== Chaetomium thermophilum CTHT_0064900 (SH3b domain-containing protein) ==

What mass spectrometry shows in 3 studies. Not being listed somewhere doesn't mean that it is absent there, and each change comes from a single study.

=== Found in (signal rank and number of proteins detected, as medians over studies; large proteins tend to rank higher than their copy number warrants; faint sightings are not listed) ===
• cultured cells — no. 160 of 5000 (1 study)
• mycelium — no. 1200 of 3700 (1 study)

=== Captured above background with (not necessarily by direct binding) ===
• anti-FLAG pull-downs from Chaetomium thermophilum membranes | SND3-TwinStrep/CCDC47-FLAG pull-down vs wild-type control pull-down | 3-fold (n=4)